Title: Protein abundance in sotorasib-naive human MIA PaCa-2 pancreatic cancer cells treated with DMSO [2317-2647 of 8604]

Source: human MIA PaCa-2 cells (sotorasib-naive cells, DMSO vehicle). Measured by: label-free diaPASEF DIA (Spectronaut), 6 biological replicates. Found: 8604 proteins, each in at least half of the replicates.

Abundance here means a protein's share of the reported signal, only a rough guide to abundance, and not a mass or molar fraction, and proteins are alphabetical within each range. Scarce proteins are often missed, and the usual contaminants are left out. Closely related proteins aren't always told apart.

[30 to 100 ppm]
* AAR2, Protein AAR2 homolog
* ACAA1, 3-ketoacyl-CoA thiolase, peroxisomal
* ACO1, Cytoplasmic aconitate hydratase
* ADGRG6, Adhesion G-protein coupled receptor G6
* AKAP8L, A-kinase anchor protein 8-like
* AKR1A1, Aldo-keto reductase family 1 member A1
* ALDH6A1, Methylmalonate-semialdehyde/malonate-semialdehyde dehydrogenase [acylating], mitochondrial
* ALG2, Alpha-1,3/1,6-mannosyltransferase ALG2
* ALG5, Dolichyl-phosphate beta-glucosyltransferase
* AMD1, S-adenosylmethionine decarboxylase proenzyme
* ANAPC7, Anaphase-promoting complex subunit 7
* APP, Amyloid-beta precursor protein
* ARHGAP29, Rho GTPase-activating protein 29
* ARMC1, Armadillo repeat-containing protein 1
* ARMC6, Armadillo repeat-containing protein 6
* ASCC3, Activating signal cointegrator 1 complex subunit 3
* ASF1B, Histone chaperone ASF1B
* ASPSCR1, Tether containing UBX domain for GLUT4
* ATL2, Atlastin-2
* ATP2B3, Plasma membrane calcium-transporting ATPase 3
* ATP5MC2, ATP synthase F(0) complex subunit C2, mitochondrial
* ATRX, Transcriptional regulator ATRX
* AURKB, Aurora kinase B
* BAK1, Bcl-2 homologous antagonist/killer
* BCL2L1, Bcl-2-like protein 1
* BICD2, Protein bicaudal D homolog 2
* BRI3BP, BRI3-binding protein
* BTF3L4, Transcription factor BTF3 homolog 4
* C12orf43, Protein CUSTOS
* CARD19, Caspase recruitment domain-containing protein 19
* CAST, Calpastatin
* CBX5, Chromobox protein homolog 5
* CCDC124, Coiled-coil domain-containing protein 124
* CCDC137, Coiled-coil domain-containing protein 137
* CCDC6, Coiled-coil domain-containing protein 6
* CCNH, Cyclin-H
* CD2AP, CD2-associated protein
* CD47, Leukocyte surface antigen CD47
* CDC27, Cell division cycle protein 27 homolog
* CDK13, Cyclin-dependent kinase 13
* CDK5RAP3, CDK5 regulatory subunit-associated protein 3
* CDK7, Cyclin-dependent kinase 7
* CDKAL1, Threonylcarbamoyladenosine tRNA methylthiotransferase
* CEPT1, Choline/ethanolaminephosphotransferase 1
* CFAP20, Cilia- and flagella-associated protein 20
* CHID1, Chitinase domain-containing protein 1
* CHMP4B, Charged multivesicular body protein 4b
* CIT, Citron Rho-interacting kinase
* CLIP1, CAP-Gly domain-containing linker protein 1
* CLPTM1, Putative lipid scramblase CLPTM1
* CMTM6, CKLF-like MARVEL transmembrane domain-containing protein 6
* COPG2, Coatomer subunit gamma-2
* COQ8A, Atypical kinase COQ8A, mitochondrial
* COX7C, Cytochrome c oxidase subunit 7C, mitochondrial
* CPD, Carboxypeptidase D
* CSK, Tyrosine-protein kinase CSK
* CTSB, Cathepsin B
* CUL2, Cullin-2
* CUL5, Cullin-5
* CWF19L1, CWF19-like protein 1
* DCTN3, Dynactin subunit 3
* DDRGK1, DDRGK domain-containing protein 1
* DDX28, Probable ATP-dependent RNA helicase DDX28
* DECR2, Peroxisomal 2,4-dienoyl-CoA reductase [(3E)-enoyl-CoA-producing]
* DNAJC19, Mitochondrial import inner membrane translocase subunit TIM14
* DNAJC3, DnaJ homolog subfamily C member 3
* DNPH1, 5-hydroxymethyl-dUMP N-hydrolase
* DRAP1, Dr1-associated corepressor
* DUS2, tRNA-dihydrouridine(20) synthase [NAD(P)+]-like
* ECD, Protein ecdysoneless homolog
* EDC3, Enhancer of mRNA-decapping protein 3
* EED, Embryonic ectoderm development
* EGFR, Epidermal growth factor receptor
* EHHADH, Peroxisomal bifunctional enzyme
* EIF2B1, Translation initiation factor eIF2B subunit alpha
* ELOVL1, Very long chain fatty acid elongase 1
* FAHD2A, Oxaloacetate tautomerase FAHD2A, mitochondrial
* FAM210A, Protein FAM210A
* FASTKD5, FAST kinase domain-containing protein 5, mitochondrial
* FKBP5, Peptidyl-prolyl cis-trans isomerase FKBP5
* FLAD1, FAD synthase
* FLVCR1, Choline/ethanolamine transporter FLVCR1
* FXR2, FMR1 autosomal homolog 2
* FYTTD1, UAP56-interacting factor
* GBF1, Golgi-specific brefeldin A-resistance guanine nucleotide exchange factor 1
* GCDH, Glutaryl-CoA dehydrogenase, mitochondrial
* GCLM, Glutamate--cysteine ligase regulatory subunit
* GDI1, Rab GDP dissociation inhibitor alpha
* GFAP, Glial fibrillary acidic protein
* GFM2, Ribosome-releasing factor 2, mitochondrial
* GIPC1, PDZ domain-containing protein GIPC1
* GLRX5, Glutaredoxin-related protein 5, mitochondrial
* GMFB, Glia maturation factor beta
* GPAA1, GPI-anchor transamidase component GPAA1
* GPHN, Gephyrin
* GTF3C2, General transcription factor 3C polypeptide 2
* GTF3C3, General transcription factor 3C polypeptide 3
* H2BK1, Histone H2B type 2-K1
* HACL1, 2-hydroxyacyl-CoA lyase 1
* HECTD1, E3 ubiquitin-protein ligase
* HEXA, Beta-hexosaminidase subunit alpha
* HGS, Hepatocyte growth factor-regulated tyrosine kinase substrate
* HIGD1A, HIG1 domain family member 1A, mitochondrial
* HIGD2A, HIG1 domain family member 2A, mitochondrial
* HIP1, Huntingtin-interacting protein 1
* HLA-C, HLA class I histocompatibility antigen, C alpha chain
* HMGN2, Non-histone chromosomal protein HMG-17
* HRAS, GTPase HRas
* HS2ST1, Heparan sulfate 2-O-sulfotransferase 1
* HSDL1, Inactive hydroxysteroid dehydrogenase-like protein 1
* IER3IP1, Immediate early response 3-interacting protein 1
* ILK, Scaffold protein ILK
* INTS10, Integrator complex subunit 10
* INTS11, Integrator complex subunit 11
* IST1, IST1 homolog
* ITGB4, Integrin beta-4
* ITPA, Inosine triphosphate pyrophosphatase
* IWS1, Protein IWS1 homolog
* KDELR1, ER lumen protein-retaining receptor 1
* KIF20A, Kinesin-like protein KIF20A
* KIF2A, Kinesin-like protein KIF2A
* KIF4A, Chromosome-associated kinesin KIF4A
* KIFBP, KIF-binding protein
* KYAT3, Kynurenine--oxoglutarate transaminase 3
* LAMP2, Lysosome-associated membrane glycoprotein 2
* LCLAT1, Lysocardiolipin acyltransferase 1
* LMF2, Lipase maturation factor 2
* LRWD1, Leucine-rich repeat and WD repeat-containing protein 1
* LYN, Tyrosine-protein kinase Lyn
* M0R2C6, serine--tRNA ligase
* MAP2K3, Dual specificity mitogen-activated protein kinase kinase 3
* MAPK3, Mitogen-activated protein kinase 3
* MARS2, Methionine--tRNA ligase, mitochondrial
* MBD3, Methyl-CpG-binding domain protein 3
* MDC1, Mediator of DNA damage checkpoint protein 1
* MED1, Mediator of RNA polymerase II transcription subunit 1
* MED14, Mediator of RNA polymerase II transcription subunit 14
* MICOS13, MICOS complex subunit MIC13
* MMUT, Methylmalonyl-CoA mutase, mitochondrial
* MPG, DNA-3-methyladenine glycosylase
* MRE11, Double-strand break repair protein MRE11
* MRPL46, Large ribosomal subunit protein mL46
* MRPL49, Large ribosomal subunit protein mL49
* MRPS30, Large ribosomal subunit protein mL65
* MTA3, Metastasis-associated protein MTA3
* MVP, Major vault protein
* MYEF2, Myelin expression factor 2
* MYL3, Myosin light chain 3
* NAA25, N-alpha-acetyltransferase 25, NatB auxiliary subunit
* NACC1, Nucleus accumbens-associated protein 1
* NAGK, N-acetyl-D-glucosamine kinase
* NCAPG, Condensin complex subunit 3
* NCAPG2, Condensin-2 complex subunit G2
* NCBP2AS2, Protein NCBP2AS2
* NCOA5, Nuclear receptor coactivator 5
* NDRG3, Protein NDRG3
* NDUFB8, NADH dehydrogenase [ubiquinone] 1 beta subcomplex subunit 8, mitochondrial
* NDUFC2, NADH dehydrogenase [ubiquinone] 1 subunit C2
* NDUFV2, NADH dehydrogenase [ubiquinone] flavoprotein 2, mitochondrial
* NELFCD, Negative elongation factor C/D
* NF2, Merlin
* NFU1, NFU1 iron-sulfur cluster scaffold homolog, mitochondrial
* NKAP, NF-kappa-B-activating protein
* NR2F1, COUP transcription factor 1
* NRBP1, Nuclear receptor-binding protein
* NRM, Nurim
* NT5C2, Cytosolic purine 5'-nucleotidase
* NTPCR, Cancer-related nucleoside-triphosphatase
* NUCB1, Nucleobindin-1
* NUP210, Nuclear pore membrane glycoprotein 210
* NUP62, Nuclear pore glycoprotein p62
* OCIAD1, OCIA domain-containing protein 1
* OPLAH, 5-oxoprolinase
* ORC1, Origin recognition complex subunit 1
* ORC2, Origin recognition complex subunit 2
* ORC5, Origin recognition complex subunit 5
* OSBP, Oxysterol-binding protein 1
* OSBPL3, Oxysterol-binding protein-related protein 3
* OSBPL9, Oxysterol-binding protein-related protein 9
* OXSR1, Serine/threonine-protein kinase OSR1
* PACSIN2, Protein kinase C and casein kinase substrate in neurons protein 2
* PAK4, Serine/threonine-protein kinase PAK 4
* PAPOLA, Poly(A) polymerase alpha
* PARN, Poly(A)-specific ribonuclease PARN
* PCID2, PCI domain-containing protein 2
* PDE4DIP, Myomegalin
* PDLIM1, PDZ and LIM domain protein 1
* PDS5B, Sister chromatid cohesion protein PDS5 homolog B
* PGM2, Phosphopentomutase
* PGP, Glycerol-3-phosphate phosphatase
* PHF23, PHD finger protein 23
* PHIP, PH-interacting protein
* PIK3R4, Phosphoinositide 3-kinase regulatory subunit 4
* PLAA, Phospholipase A-2-activating protein
* PLIN2, Perilipin-2
* POLR1F, DNA-directed RNA polymerase I subunit RPA43
* PON2, Paraoxonase
* PPA2, Inorganic pyrophosphatase 2, mitochondrial
* PPCS, Phosphopantothenate--cysteine ligase
* PPIE, Peptidyl-prolyl cis-trans isomerase E
* PPIG, Peptidyl-prolyl cis-trans isomerase G
* PPME1, Protein phosphatase methylesterase 1
* PPP1R12A, Protein phosphatase 1 regulatory subunit 12A
* PPP2R1B, Serine/threonine-protein phosphatase 2A 65 kDa regulatory subunit A beta isoform
* PPP4C, Serine/threonine-protein phosphatase 4 catalytic subunit
* PPP4R3A, Serine/threonine-protein phosphatase 4 regulatory subunit 3A
* PPP6C, Serine/threonine-protein phosphatase 6 catalytic subunit
* PPWD1, Peptidylprolyl isomerase domain and WD repeat-containing protein 1
* PRIM2, DNA primase large subunit
* PRMT3, Protein arginine N-methyltransferase 3
* PRPSAP1, Phosphoribosyl pyrophosphate synthase-associated protein 1
* PRRC2A, Protein PRRC2A
* PSMD10, 26S proteasome non-ATPase regulatory subunit 10
* PSMD9, 26S proteasome non-ATPase regulatory subunit 9
* PSME4, Proteasome activator complex subunit 4
* PSMG4, Proteasome assembly chaperone 4
* PTPN2, Tyrosine-protein phosphatase non-receptor type 2
* PUM1, Pumilio homolog 1
* PURB, Transcriptional regulator protein Pur-beta
* PVR, PVR cell adhesion molecule
* RAB34, Ras-related protein Rab-34
* RABL6, Rab-like protein 6
* RANBP6, Ran-binding protein 6
* RAP1GDS1, Rap1 GTPase-GDP dissociation stimulator 1
* RBM15B, Putative RNA-binding protein 15B
* RBM19, Probable RNA-binding protein 19
* RBM42, RNA-binding protein 42
* RDH14, Retinol dehydrogenase 14
* RETSAT, All-trans-retinol 13,14-reductase
* RHOT2, Mitochondrial Rho GTPase 2
* RIC8A, Chaperone Ric-8A
* RIOX1, Ribosomal oxygenase 1
* RIOX2, Ribosomal oxygenase 2
* RMDN1, Regulator of microtubule dynamics protein 1
* RMDN3, Regulator of microtubule dynamics protein 3
* RPA2, Replication protein A 32 kDa subunit
* RPAP3, RNA polymerase II-associated protein 3
* RPP30, Ribonuclease P protein subunit p30
* SAMHD1, Deoxynucleoside triphosphate triphosphohydrolase SAMHD1
* SAP30BP, SAP30-binding protein
* SARM1, NAD(+) hydrolase SARM1
* SCAF4, SR-related and CTD-associated factor 4
* SCRIB, Protein scribble homolog
* SCYL1, N-terminal kinase-like protein
* SDCBP, Syntenin-1
* SDF4, 45 kDa calcium-binding protein
* SEC23B, Protein transport protein Sec23B
* SERPINB1, Leukocyte elastase inhibitor
* SFN, 14-3-3 protein sigma
* SFT2D2, Vesicle transport protein SFT2B
* SGPL1, Sphingosine-1-phosphate lyase 1
* SHC1, SHC-transforming protein 1
* SKIC8, Superkiller complex protein 8
* SLC19A1, Reduced folate transporter
* SLC25A15, Mitochondrial ornithine transporter 1
* SLX9, Ribosome biogenesis protein SLX9 homolog
* SMARCC2, SWI/SNF complex subunit SMARCC2
* SMNDC1, Survival of motor neuron-related-splicing factor 30
* SNRPC, U1 small nuclear ribonucleoprotein C
* SNX1, Sorting nexin-1
* SQOR, Sulfide:quinone oxidoreductase, mitochondrial
* STIM1, Stromal interaction molecule 1
* STK26, Serine/threonine-protein kinase 26
* STX8, Syntaxin-8
* STXBP1, Syntaxin-binding protein 1
* SURF6, Surfeit locus protein 6
* SYAP1, Synapse-associated protein 1
* SYNJ1, Synaptojanin-1
* TBCE, Tubulin-specific chaperone E
* TBL1XR1, F-box-like/WD repeat-containing protein TBL1XR1
* TCAF1, TRPM8 channel-associated factor 1
* TERF2, Telomeric repeat-binding factor 2
* TEX264, Testis-expressed protein 264
* TFB1M, Dimethyladenosine transferase 1, mitochondrial
* TFIP11, Tuftelin-interacting protein 11
* TIMM13, Mitochondrial import inner membrane translocase subunit Tim13
* TIMM17A, Mitochondrial import inner membrane translocase subunit Tim17-A
* TIMM17B, Mitochondrial import inner membrane translocase subunit Tim17-B
* TIMMDC1, Complex I assembly factor TIMMDC1, mitochondrial
* TJP1, Tight junction protein 1
* TK1, Thymidine kinase, cytosolic
* TLN2, Talin-2
* TM9SF3, Transmembrane 9 superfamily member 3
* TMA16, Translation machinery-associated protein 16
* TMED5, Transmembrane emp24 domain-containing protein 5
* TMED7, Transmembrane emp24 domain-containing protein 7
* TMEM106B, Transmembrane protein 106B
* TMEM147, BOS complex subunit TMEM147
* TMEM185B, Transmembrane protein 185B
* TMEM209, Transmembrane protein 209
* TMEM263, Transmembrane protein 263
* TMEM70, Transmembrane protein 70, mitochondrial
* TMOD3, Tropomodulin-3
* TOR1A, Torsin-1A
* TOR1B, Torsin-1B
* TOX4, TOX high mobility group box family member 4
* TP53BP1, TP53-binding protein 1
* TP53I3, Quinone oxidoreductase PIG3
* TPP2, Tripeptidyl-peptidase 2
* TRABD, TraB domain-containing protein
* TRAPPC4, Trafficking protein particle complex subunit 4
* TRIM33, E3 ubiquitin-protein ligase TRIM33
* TRIP10, Cdc42-interacting protein 4
* TRMT61A, tRNA (adenine(58)-N(1))-methyltransferase catalytic subunit TRMT61A
* TRUB1, Pseudouridylate synthase TRUB1
* TSNAX, Translin-associated protein X
* TUBA4A, Tubulin alpha-4A chain
* TUBB2B, Tubulin beta-2B chain
* UBE2E1, Ubiquitin-conjugating enzyme E2 E1
* UBE2G2, Ubiquitin-conjugating enzyme E2 G2
* UBE2V1, Ubiquitin-conjugating enzyme E2 variant 1
* UBLCP1, Ubiquitin-like domain-containing CTD phosphatase 1
* UBQLN1, Ubiquilin-1
* UFM1, Ubiquitin-fold modifier 1
* UGDH, UDP-glucose 6-dehydrogenase
* UNC45A, Protein unc-45 homolog A
* UNG, Uracil-DNA glycosylase
* USP11, Ubiquitin carboxyl-terminal hydrolase
* USP47, Ubiquitin carboxyl-terminal hydrolase 47
* UTP11, Probable U3 small nucleolar RNA-associated protein 11
* VKORC1, Vitamin K epoxide reductase complex subunit 1
* VPS45, Vacuolar protein sorting-associated protein 45
* VTI1B, Vesicle transport through interaction with t-SNAREs homolog 1B
* WAPL, Wings apart-like protein homolog
* WDR26, WD repeat domain 26
* WRN, Bifunctional 3'-5' exonuclease/ATP-dependent helicase WRN
* YLPM1, YLP motif-containing protein 1
* YTHDF3, YTH domain-containing family protein 3
* ZCCHC8, Zinc finger CCHC domain-containing protein 8
* ZFPL1, Zinc finger protein-like 1
* ZNHIT6, Box C/D snoRNA protein 1